Os04g0382100 protein (Os04g0382100) in Oryza sativa

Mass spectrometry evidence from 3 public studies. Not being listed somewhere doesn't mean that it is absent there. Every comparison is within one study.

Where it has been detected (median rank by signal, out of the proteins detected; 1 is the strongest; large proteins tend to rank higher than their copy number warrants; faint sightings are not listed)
- leaf  #2800 of 6800 (2 studies, 2000 to 3600)
- shoot (Oryza sativa with Rhizoctonia solani)  #2600 of 4300 (1 study)
- shoot  #2700 of 4300 (1 study)